**Dystrobrevin (DTNA), Sus scrofa [A0A287A9E8]**

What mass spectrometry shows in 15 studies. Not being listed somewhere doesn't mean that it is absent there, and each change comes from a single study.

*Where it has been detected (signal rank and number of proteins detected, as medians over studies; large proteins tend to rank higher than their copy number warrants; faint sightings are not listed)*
* longissimus dorsi muscle; no. 720 of 5100 (1 study)
* skeletal muscle; no. 360 of 780 (1 study)
* glomerulus; no. 480 of 1400 (1 study)
* artery; no. 730 of 2100 (1 study)
* heart; no. 920 of 2400 (1 study)
* heart left ventricle; no. 980 of 2400 (2 studies, 730 to 1200)
* heart; no. 750 of 1400 (1 study)
* skeletal muscle; no. 1100 of 3000 (1 study)
* fermented sausage (Sus scrofa with Lactococcus lactis); no. 1000 of 1900 (1 study)
* right ventricle; no. 2200 of 5000 (1 study)
* left atrium; no. 2300 of 5200 (1 study)
* right atrium; no. 2400 of 5200 (1 study)
* left ventricle; no. 2600 of 5000 (1 study)
* caudate nucleus; no. 2800 of 5100 (1 study)
* lung; no. 3200 of 6100 (1 study)
* pancreatic ductal organoids; no. 5300 of 8300 (1 study)

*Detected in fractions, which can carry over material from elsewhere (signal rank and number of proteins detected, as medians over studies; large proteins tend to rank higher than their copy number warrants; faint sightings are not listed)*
* gastric parietal cells, stimulation-associated vesicles; no. 700 of 2400 (1 study)
* gastric parietal cells, tubulovesicles; no. 710 of 2400 (1 study)

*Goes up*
* longissimus dorsi muscle of small-body Lijiang pigs; 6 months vs 0 months old, small-body Lijiang pigs: 1.7x (n=3)

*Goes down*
* skeletal muscle (tibialis cranialis) of 3.5-month-old pigs; Duchenne muscular dystrophy model (DMD exon 52 deletion) vs wild type: 3.4x (n=3)